Title: Uncharacterized protein YcfL (ycfL), Escherichia coli

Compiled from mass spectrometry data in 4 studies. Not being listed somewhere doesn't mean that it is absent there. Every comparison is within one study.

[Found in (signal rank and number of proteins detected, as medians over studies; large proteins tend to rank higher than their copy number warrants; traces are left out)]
- biofilm; #1800 of 2500 (1 study)

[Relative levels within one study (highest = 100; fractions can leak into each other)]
- fractions of cultured cells: membrane vesicles, gradient fraction 10 100, membrane vesicles 88, membrane vesicles, gradient fraction 8 76, membrane vesicles, gradient fraction 11 65, down to membrane vesicles, gradient fraction 3 14

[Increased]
- Escherichia coli K-12 MG1655 cells in late stationary phase LB culture; tsp deletion vs wild type: 2.8× (n=3)

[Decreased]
- Escherichia coli K-12 MG1655 cells grown in Gutnick minimal medium and nitrogen-starved for 24 h; hfq deletion vs wild type: 1.3× (n=3)